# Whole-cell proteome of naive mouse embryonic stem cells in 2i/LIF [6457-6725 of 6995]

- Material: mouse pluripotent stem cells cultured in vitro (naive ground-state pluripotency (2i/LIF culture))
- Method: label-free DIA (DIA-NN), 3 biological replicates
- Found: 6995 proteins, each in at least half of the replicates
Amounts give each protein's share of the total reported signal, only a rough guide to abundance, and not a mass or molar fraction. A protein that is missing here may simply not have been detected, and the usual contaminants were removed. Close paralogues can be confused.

6457. Styxl2, Serine/threonine/tyrosine-interacting-like protein 2 | 2.5 ppm
6458. Pip4p1, Type 1 phosphatidylinositol 4,5-bisphosphate 4-phosphatase | 2.5 ppm
6459. Araf, Serine/threonine-protein kinase A-Raf | 2.5 ppm
6460. Shb, SH2 domain-containing adapter protein B | 2.5 ppm
6461. Obsl1, Obscurin-like protein 1 | 2.5 ppm, seen in 2 of 3
6462. Polg, DNA polymerase subunit gamma-1 | 2.5 ppm
6463. Frmd4a, FERM domain-containing protein 4A | 2.5 ppm
6464. Mynn, Myoneurin | 2.5 ppm
6465. Bdp1, Transcription factor TFIIIB component B'' homolog | 2.5 ppm
6466. Cep350, Centrosome-associated protein 350 | 2.5 ppm
6467. Bicd1, Protein bicaudal D homolog 1 | 2.5 ppm
6468. Dcp1b, mRNA-decapping enzyme 1B | 2.5 ppm
6469. Ccdc8, Coiled-coil domain-containing protein 8 homolog | 2.5 ppm
6470. Dync2h1, Cytoplasmic dynein 2 heavy chain 1 | 2.5 ppm
6471. Angel2, Protein angel homolog 2 | 2.5 ppm
6472. Smc1b, Structural maintenance of chromosomes protein 1B | 2.5 ppm
6473. Rmnd1, Required for meiotic nuclear division protein 1 homolog | 2.5 ppm
6474. Bltp3b, Bridge-like lipid transfer protein family member 3B | 2.5 ppm
6475. Rfx2, DNA-binding protein RFX2 | 2.5 ppm
6476. Cdc42bpg, Serine/threonine-protein kinase MRCK gamma | 2.5 ppm
6477. Rchy1, RING finger and CHY zinc finger domain-containing protein 1 | 2.5 ppm
6478. Wdr47, WD repeat-containing protein 47 | 2.5 ppm
6479. Mtcl3, Microtubule cross-linking factor 3 | 2.5 ppm
6480. Spry4, Protein sprouty homolog 4 | 2.4 ppm
6481. Bltp2, Bridge-like lipid transfer protein family member 2 | 2.4 ppm
6482. Kbtbd4, Kelch repeat and BTB domain-containing protein 4 | 2.4 ppm
6483. Pard6g, Partitioning defective 6 homolog gamma | 2.4 ppm
6484. Ap4m1, AP-4 complex subunit mu-1 | 2.4 ppm
6485. Tbck, TBC domain-containing protein kinase-like protein | 2.4 ppm
6486. Acad10, Acyl-CoA dehydrogenase family member 10 | 2.4 ppm, seen in 2 of 3
6487. Armcx4, Armadillo repeat-containing, X-linked 4 | 2.4 ppm
6488. Zfhx2, Zinc finger homeobox protein 2 | 2.4 ppm
6489. Kdm4b, Lysine-specific demethylase 4B | 2.4 ppm
6490. Thap4, Peroxynitrite isomerase THAP4 | 2.4 ppm
6491. Sfrp1, Secreted frizzled-related protein 1 | 2.4 ppm
6492. Zfp42, Zinc finger protein 42 | 2.4 ppm
6493. Raver2, Ribonucleoprotein PTB-binding 2 | 2.4 ppm, seen in 2 of 3
6494. Mapkap1, Target of rapamycin complex 2 subunit MAPKAP1 | 2.4 ppm
6495. Zfp644, Zinc finger protein 644 | 2.4 ppm
6496. Kif24, Kinesin-like protein KIF24 | 2.4 ppm
6497. Stk10, Serine/threonine-protein kinase 10 | 2.4 ppm
6498. Cyld, Ubiquitin carboxyl-terminal hydrolase CYLD | 2.4 ppm
6499. Taf13, Transcription initiation factor TFIID subunit 13 | 2.4 ppm
6500. Smyd2, N-lysine methyltransferase SMYD2 | 2.4 ppm
6501. Tada2b, Transcriptional adapter | 2.4 ppm
6502. Daam1, Disheveled-associated activator of morphogenesis 1 | 2.4 ppm
6503. Shkbp1, SH3KBP1-binding protein 1 | 2.4 ppm
6504. Sh3pxd2b, SH3 and PX domain-containing protein 2B | 2.3 ppm
6505. Tasp1, Threonine aspartase 1 | 2.3 ppm
6506. Srd5a3, Polyprenal reductase | 2.3 ppm
6507. Traf3ip1, TRAF3-interacting protein 1 | 2.3 ppm
6508. Sowahc, Ankyrin repeat domain-containing protein SOWAHC | 2.3 ppm
6509. Itprid2, Protein ITPRID2 | 2.3 ppm
6510. Slc39a7, Zinc transporter SLC39A7 | 2.3 ppm
6511. Rhox5, Homeobox protein Rhox5 | 2.3 ppm
6512. Dnajc25, DnaJ homolog subfamily C member 25 | 2.3 ppm
6513. Dtwd1, tRNA-uridine aminocarboxypropyltransferase 1 | 2.3 ppm
6514. Rint1, RAD50-interacting protein 1 | 2.3 ppm, seen in 2 of 3
6515. Ncoa6, Nuclear receptor coactivator 6 | 2.3 ppm, seen in 2 of 3
6516. Tmem39a, Transmembrane protein 39A | 2.3 ppm, seen in 2 of 3
6517. Atg4b, Cysteine protease ATG4B | 2.3 ppm
6518. Itgb4, Integrin beta-4 | 2.3 ppm
6519. Map9, Microtubule-associated protein 9 | 2.3 ppm
6520. Tprn, Taperin | 2.3 ppm
6521. Srebf1, Sterol regulatory element-binding protein 1 | 2.3 ppm
6522. Hycc2, Hyccin 2 | 2.3 ppm
6523. Fancg, Fanconi anemia group G protein homolog | 2.3 ppm
6524. Zhx1, Zinc fingers and homeoboxes protein 1 | 2.3 ppm, seen in 2 of 3
6525. Lpin3, Phosphatidate phosphatase LPIN3 | 2.3 ppm
6526. Kctd17, Potassium channel tetramerisation domain-containing 17 | 2.3 ppm
6527. Snx10, Sorting nexin-10 | 2.3 ppm
6528. Atp9a, Probable phospholipid-transporting ATPase IIA | 2.3 ppm
6529. Adamtsl1, ADAMTS-like protein 1 | 2.3 ppm
6530. Wdr24, GATOR2 complex protein WDR24 | 2.3 ppm
6531. Rps6ka4, Ribosomal protein S6 kinase alpha-4 | 2.3 ppm
6532. Rarg, Retinoic acid receptor gamma | 2.3 ppm
6533. Tchp, Trichoplein keratin filament-binding protein | 2.3 ppm
6534. 1600014C10Rik, RIKEN cDNA 1600014C10 gene | 2.3 ppm
6535. Tstd2, Thiosulfate sulfurtransferase/rhodanese-like domain-containing protein 2 | 2.2 ppm
6536. Fmnl3, Formin-like protein 3 | 2.2 ppm
6537. Amer1, APC membrane recruitment protein 1 | 2.2 ppm
6538. Fam185a, Protein FAM185A | 2.2 ppm
6539. Ctdsp1, Carboxy-terminal domain RNA polymerase II polypeptide A small phosphatase 1 | 2.2 ppm, seen in 2 of 3
6540. Rps6kc1, Ribosomal protein S6 kinase delta-1 | 2.2 ppm
6541. Mical3, [F-actin]-monooxygenase MICAL3 | 2.2 ppm
6542. Zkscan3, Zinc finger protein with KRAB and SCAN domains 3 | 2.2 ppm
6543. Camkk2, Calcium/calmodulin-dependent protein kinase kinase 2 | 2.2 ppm, seen in 2 of 3
6544. Wnk3, Serine/threonine-protein kinase WNK3 | 2.2 ppm
6545. Coq8a, Atypical kinase COQ8A, mitochondrial | 2.2 ppm, seen in 2 of 3
6546. Alas1, 5-aminolevulinate synthase, non-specific, mitochondrial | 2.2 ppm
6547. Rhbdd1, Rhomboid-related protein 4 | 2.2 ppm
6548. Znf431, Zinc finger protein 431 | 2.2 ppm
6549. Pacs2, Phosphofurin acidic cluster sorting protein 2 | 2.2 ppm
6550. Lcp1, Plastin-2 | 2.2 ppm, seen in 2 of 3
6551. Wdfy3, WD repeat and FYVE domain-containing protein 3 | 2.2 ppm
6552. Pltp, Phospholipid transfer protein | 2.2 ppm, seen in 2 of 3
6553. Tenm2, Teneurin-2 | 2.2 ppm
6554. Zfp60, Zinc finger protein 60 | 2.2 ppm
6555. Trpc4ap, Short transient receptor potential channel 4-associated protein | 2.2 ppm
6556. Gmpr, GMP reductase 1 | 2.2 ppm
6557. Stom, Stomatin | 2.2 ppm
6558. Myorg, Myogenesis-regulating glycosidase | 2.2 ppm
6559. Lrsam1, E3 ubiquitin-protein ligase LRSAM1 | 2.2 ppm
6560. Uvrag, UV radiation resistance-associated protein | 2.1 ppm
6561. Mthfr, Methylenetetrahydrofolate reductase (NADPH) | 2.1 ppm
6562. Twnk, Twinkle mtDNA helicase | 2.1 ppm
6563. Extl3, Exostosin-like 3 | 2.1 ppm
6564. Setdb2, Histone-lysine N-methyltransferase SETDB2 | 2.1 ppm
6565. Vps33a, Vacuolar protein sorting-associated protein 33A | 2.1 ppm
6566. Enkd1, Enkurin domain-containing protein 1 | 2.1 ppm
6567. Dlc1, Rho GTPase-activating protein 7 | 2.1 ppm
6568. Alkbh6, Probable RNA/DNA demethylase ALKBH6 | 2.1 ppm
6569. Ccdc71, Coiled-coil domain-containing protein 71 | 2.1 ppm
6570. Spryd7, SPRY domain-containing protein 7 | 2.1 ppm
6571. Katnbl1, KATNB1-like protein 1 | 2.1 ppm
6572. D030056L22Rik, RIKEN cDNA D030056L22 gene | 2.1 ppm
6573. Myadm, Myeloid-associated differentiation marker | 2.1 ppm
6574. Amz2, Archaemetzincin-2 | 2.1 ppm
6575. Nbr1, Next to BRCA1 gene 1 protein | 2.1 ppm
6576. Scnm1, Sodium channel modifier 1 | 2.1 ppm
6577. Nlrc4, NLR family CARD domain-containing protein 4 | 2.1 ppm, seen in 2 of 3
6578. Shtn1, Shootin-1 | 2.1 ppm
6579. Frs2, Fibroblast growth factor receptor substrate 2 | 2.1 ppm
6580. Clcn3, H(+)/Cl(-) exchange transporter 3 | 2.1 ppm
6581. Fam118a, Protein FAM118A | 2.1 ppm
6582. Mrnip, MRN complex-interacting protein | 2.1 ppm
6583. Znhit2, Zinc finger HIT domain-containing protein 2 | 2.1 ppm
6584. Fry, Protein furry homolog | 2.1 ppm
6585. Herpud1, Homocysteine-responsive endoplasmic reticulum-resident ubiquitin-like domain member 1 protein | 2.1 ppm
6586. Pla2g15, Lysosomal phospholipase A and acyltransferase | 2.1 ppm
6587. Plekhm1, Pleckstrin homology domain-containing family M member 1 | 2.1 ppm
6588. Zfp597, Zinc finger protein 597 | 2.1 ppm
6589. Clmn, Calmin | 2.1 ppm
6590. Lpgat1, Acyl-CoA:lysophosphatidylglycerol acyltransferase 1 | 2.1 ppm
6591. Pcyox1l, Prenylcysteine oxidase 1-like | 2 ppm
6592. Akr1b7, Aldo-keto reductase family 1 member B7 | 2 ppm
6593. B3GNT2, N-acetyllactosaminide beta-1,3-N-acetylglucosaminyltransferase 2 | 2 ppm
6594. Cep95, Centrosomal protein of 95 kDa | 2 ppm
6595. Taf12, Transcription initiation factor TFIID subunit 12 | 2 ppm
6596. Mterf2, Transcription termination factor 2, mitochondrial | 2 ppm
6597. Kif7, Kinesin-like protein KIF7 | 2 ppm
6598. Pip4p2, Type 2 phosphatidylinositol 4,5-bisphosphate 4-phosphatase | 2 ppm, seen in 2 of 3
6599. Mllt6, Myeloid/lymphoid or mixed-lineage leukemia | 2 ppm
6600. Iqce, IQ domain-containing protein E | 2 ppm
6601. Plekhh2, Pleckstrin homology domain-containing family H member 2 | 2 ppm, seen in 2 of 3
6602. Zbtb40, Zinc finger and BTB domain-containing 40 | 2 ppm
6603. Sh3bp5l, SH3 domain-binding protein 5-like | 2 ppm
6604. Tmem120a, Transmembrane protein 120A | 2 ppm
6605. Capn8, Calpain-8 | 2 ppm, seen in 2 of 3
6606. Hes1, Transcription factor HES-1 | 2 ppm
6607. Ppip5k1, Inositol hexakisphosphate and diphosphoinositol-pentakisphosphate kinase 1 | 2 ppm
6608. Slc38a10, Solute carrier family 38 member 10 | 2 ppm
6609. Hps4, BLOC-3 complex member HPS4 | 2 ppm
6610. Nxt2, NTF2-related export protein 2 | 2 ppm
6611. Itga9, Integrin alpha-9 | 2 ppm
6612. Zfp26, Zinc finger protein 26 | 2 ppm
6613. Xpa, DNA repair protein complementing XP-A cells homolog | 2 ppm
6614. 5730455P16Rik, RIKEN cDNA 5730455P16 gene | 1.9 ppm
6615. AU041133, Expressed sequence AU041133 | 1.9 ppm, seen in 2 of 3
6616. Yif1a, Protein YIF1A | 1.9 ppm
6617. Alpk3, Alpha-protein kinase 3 | 1.9 ppm
6618. Slc26a2, Sulfate transporter | 1.9 ppm
6619. Specc1, Cytospin-B | 1.9 ppm
6620. Ccdc66, Coiled-coil domain-containing protein 66 | 1.9 ppm
6621. Cyp4f16, Cytochrome P450 CYP4F16 | 1.9 ppm
6622. Znf131, Zinc finger protein 131 | 1.9 ppm
6623. Adam9, Disintegrin and metalloproteinase domain-containing protein 9 | 1.9 ppm
6624. Prelid1, PRELI domain-containing protein 1, mitochondrial | 1.9 ppm
6625. Evl, Ena/VASP-like protein | 1.9 ppm
6626. Farp1, FERM, ARHGEF and pleckstrin domain-containing protein 1 | 1.9 ppm
6627. Zfyve27, Protrudin | 1.9 ppm
6628. Rims2, Regulating synaptic membrane exocytosis protein 2 | 1.9 ppm
6629. Mettl8, tRNA N(3)-cytidine methyltransferase METTL8, mitochondrial | 1.9 ppm
6630. Micu1, Calcium uptake protein 1, mitochondrial | 1.9 ppm
6631. Vat1l, Synaptic vesicle membrane protein VAT-1 homolog-like | 1.9 ppm, seen in 2 of 3
6632. Noct, Nocturnin | 1.9 ppm
6633. Lnx1, E3 ubiquitin-protein ligase LNX | 1.8 ppm
6634. Tubgcp5, Gamma-tubulin complex component 5 | 1.8 ppm
6635. Anxa8, Annexin A8 | 1.8 ppm
6636. Tprg1l, Tumor protein p63-regulated gene 1-like protein | 1.8 ppm, seen in 2 of 3
6637. Zfp729a, Zinc finger protein 729a | 1.8 ppm
6638. Rnf168, E3 ubiquitin-protein ligase RNF168 | 1.8 ppm
6639. Pkhd1l1, Fibrocystin-L | 1.8 ppm, seen in 2 of 3
6640. Bnip2, BCL2/adenovirus E1B 19 kDa protein-interacting protein 2 | 1.8 ppm
6641. Fan1, Fanconi-associated nuclease 1 | 1.8 ppm
6642. Rxra, Retinoic acid receptor RXR-alpha | 1.8 ppm
6643. Lrrc41, Leucine-rich repeat-containing protein 41 | 1.8 ppm
6644. Lcmt2, tRNA wybutosine-synthesizing protein 4 | 1.8 ppm
6645. Esrp2, Epithelial splicing regulatory protein 2 | 1.8 ppm, seen in 2 of 3
6646. Msl2, E3 ubiquitin-protein ligase MSL2 | 1.8 ppm
6647. Sh3gl3, Endophilin-A3 | 1.8 ppm, seen in 2 of 3
6648. Lactb, Serine beta-lactamase-like protein LACTB, mitochondrial | 1.8 ppm
6649. Nfe2l2, Nuclear factor erythroid 2-related factor 2 | 1.8 ppm
6650. Nek4, Serine/threonine-protein kinase Nek4 | 1.8 ppm
6651. Them6, Protein THEM6 | 1.8 ppm, seen in 2 of 3
6652. Tmem102, Transmembrane protein 102 | 1.8 ppm
6653. Fam20b, Glycosaminoglycan xylosylkinase | 1.8 ppm
6654. Setd7, Histone-lysine N-methyltransferase SETD7 | 1.8 ppm, seen in 2 of 3
6655. Scml2, Scm polycomb group protein-like 2 | 1.8 ppm
6656. Sox3, Transcription factor SOX-3 | 1.8 ppm, seen in 2 of 3
6657. Slc35e1, Solute carrier family 35 member E1 | 1.8 ppm
6658. Zc3h12a, Endoribonuclease ZC3H12A | 1.8 ppm
6659. Tbc1d22b, TBC1 domain family, member 22B | 1.8 ppm
6660. Zscan12, Zinc finger and SCAN domain-containing protein 12 | 1.8 ppm
6661. Prelid3b, PRELI domain containing protein 3B | 1.8 ppm
6662. Cfap97, Cilia- and flagella-associated protein 97 | 1.8 ppm
6663. Znf423, Zinc finger protein 423 | 1.8 ppm
6664. Otud6a, OTU domain-containing protein 6A | 1.7 ppm
6665. Amer2, APC membrane recruitment protein 2 | 1.7 ppm
6666. Mrps12, Small ribosomal subunit protein uS12m | 1.7 ppm
6667. Klf12, Krueppel-like factor 12 | 1.7 ppm
6668. Limd1, LIM domain-containing protein 1 | 1.7 ppm
6669. Lrrc31, Leucine-rich repeat-containing 31 | 1.7 ppm
6670. Dtwd2, tRNA-uridine aminocarboxypropyltransferase 2 | 1.7 ppm
6671. Asxl1, Polycomb group protein ASXL1 | 1.7 ppm
6672. Tbc1d2, TBC1 domain family member 2A | 1.7 ppm
6673. Hmgxb3, HMG box domain-containing 3 | 1.7 ppm
6674. Map3k1, Mitogen-activated protein kinase kinase kinase 1 | 1.7 ppm, seen in 2 of 3
6675. Gas2l3, GAS2-like protein 3 | 1.7 ppm
6676. Zfp189, Zinc finger protein 189 | 1.7 ppm, seen in 2 of 3
6677. Armh3, Armadillo-like helical domain-containing protein 3 | 1.7 ppm
6678. Kiaa0319l, Dyslexia-associated protein KIAA0319-like protein | 1.7 ppm
6679. Slc15a4, Solute carrier family 15 member 4 | 1.7 ppm
6680. Fem1c, Protein fem-1 homolog C | 1.7 ppm
6681. Ireb2, Iron-responsive element-binding protein 2 | 1.7 ppm
6682. Zswim8, Zinc finger SWIM domain-containing protein 8 | 1.7 ppm
6683. Phka2, Phosphorylase b kinase regulatory subunit alpha, liver isoform | 1.7 ppm
6684. Crcp, DNA-directed RNA polymerase III subunit RPC9 | 1.7 ppm
6685. Lrch3, DISP complex protein LRCH3 | 1.7 ppm, seen in 2 of 3
6686. Stat6, Signal transducer and transcription activator 6 | 1.7 ppm
6687. Fam117a, Protein FAM117A | 1.7 ppm
6688. Dus4l, tRNA-dihydrouridine(20a/20b) synthase [NAD(P)+]-like | 1.7 ppm
6689. Ap3b2, AP-3 complex subunit beta-2 | 1.7 ppm
6690. Mtfmt, Methionyl-tRNA formyltransferase, mitochondrial | 1.7 ppm
6691. Stat5a, Signal transducer and activator of transcription 5A | 1.7 ppm
6692. Man2b2, Epididymis-specific alpha-mannosidase | 1.6 ppm
6693. Wdr13, WD repeat-containing protein 13 | 1.6 ppm
6694. Mns1, Meiosis-specific nuclear structural protein 1 | 1.6 ppm
6695. MNCb-2990, Uncharacterized protein C14orf119 homolog | 1.6 ppm
6696. Pitpnm2, Membrane-associated phosphatidylinositol transfer protein 2 | 1.6 ppm, seen in 2 of 3
6697. Bin1, Myc box-dependent-interacting protein 1 | 1.6 ppm
6698. Stk25, Serine/threonine-protein kinase 25 | 1.6 ppm
6699. Mtrfr, Mitochondrial translation release factor in rescue | 1.6 ppm, seen in 2 of 3
6700. Dcaf5, DDB1- and CUL4-associated factor 5 | 1.6 ppm
6701. Kif21a, Kinesin-like protein KIF21A | 1.6 ppm
6702. Xkr5, XK-related protein 5 | 1.6 ppm
6703. Srf, Serum response factor | 1.6 ppm
6704. Jcad, Junctional cadherin 5-associated protein | 1.6 ppm, seen in 2 of 3
6705. Gstm5, Glutathione S-transferase Mu 5 | 1.6 ppm
6706. Btbd10, BTB/POZ domain-containing protein 10 | 1.6 ppm
6707. Ankrd40, Ankyrin repeat domain-containing protein 40 | 1.6 ppm
6708. Zfp39, Zinc finger protein 39 | 1.6 ppm, seen in 2 of 3
6709. Pex11b, Peroxisomal membrane protein 11B | 1.6 ppm
6710. Dapk1, Death-associated protein kinase 1 | 1.6 ppm, seen in 2 of 3
6711. Robo1, Roundabout homolog 1 | 1.6 ppm
6712. Smim8, Small integral membrane protein 8 | 1.6 ppm
6713. Syce1, Synaptonemal complex central element protein 1 | 1.6 ppm
6714. Rpgrip1l, Protein fantom | 1.6 ppm
6715. Cramp1, Protein cramped-like | 1.5 ppm
6716. Trim30b, Tripartite motif-containing 30B | 1.5 ppm, seen in 2 of 3
6717. Pramel14, PRAME family member 17 | 1.5 ppm
6718. Zfp84, Zinc finger protein 84 | 1.5 ppm
6719. Zc3h7a, Zinc finger CCCH type-containing 7 A | 1.5 ppm
6720. Fgfr1op2, FGFR1 oncogene partner 2 homolog | 1.5 ppm, seen in 2 of 3
6721. Bcorl1, BCL-6 corepressor-like protein 1 | 1.5 ppm
6722. Acot1, Acyl-coenzyme A thioesterase 1 | 1.5 ppm
6723. Hps3, BLOC-2 complex member HPS3 | 1.5 ppm
6724. Inpp5d, Phosphatidylinositol 3,4,5-trisphosphate 5-phosphatase 1 | 1.5 ppm
6725. Stk38l, Serine/threonine-protein kinase 38-like | 1.5 ppm